xiap – X-linked inhibitor of apoptosis, Danio rerio

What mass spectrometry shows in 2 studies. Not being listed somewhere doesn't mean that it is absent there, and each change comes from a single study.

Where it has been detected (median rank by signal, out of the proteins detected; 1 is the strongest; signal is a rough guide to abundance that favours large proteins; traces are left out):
- ventricle — no. 3300 of 5000 (1 study)
- atrium — no. 3400 of 5300 (1 study)
- larva — no. 4100 of 6000 (1 study)